PF3D7_0935800 Cytoadherence linked asexual protein 9, Plasmodium falciparum

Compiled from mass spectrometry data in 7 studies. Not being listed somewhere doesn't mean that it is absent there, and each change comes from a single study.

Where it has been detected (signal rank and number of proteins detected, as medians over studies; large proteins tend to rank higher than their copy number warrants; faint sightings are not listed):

  cultured cells (Plasmodium falciparum with Homo sapiens) [no. 100 of 2500 (1 study)]
  cultured cells [no. 170 of 3500 (3 studies, 100 to 550)]
  gametocytes [no. 360 of 4300 (1 study)]
  asexual blood stage (Plasmodium falciparum with Homo sapiens) [no. 680 of 5900 (1 study)]

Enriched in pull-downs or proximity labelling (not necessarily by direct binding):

  GFP-trap pull-downs from nuclear extract of mixed-stage asexual Plasmodium falciparum 3D7 parasites; BDP1-GFP pull-down vs control beads: 2.4× (n=4)
  probe pull-downs from saponin-freed Plasmodium falciparum 3D7 blood-stage parasites; probe 1590 pull-down vs DMSO control: quantified only in probe 1590 (n=3)
  probe pull-downs from saponin-freed Plasmodium falciparum 3D7 blood-stage parasites; probe 1591 pull-down vs DMSO control: quantified only in probe 1591 (n=3)